# PE P-32:2

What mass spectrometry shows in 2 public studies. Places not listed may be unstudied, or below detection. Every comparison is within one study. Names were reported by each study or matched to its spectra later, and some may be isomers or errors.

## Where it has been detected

blood plasma (Homo sapiens): 2 studies
umbilical cord blood plasma (Homo sapiens): 1 study
cord blood plasma (Homo sapiens): 1 study

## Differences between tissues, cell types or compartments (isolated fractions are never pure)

Homo sapiens; cord blood vs first trimester maternal plasma: 3.2-fold lower (n=44)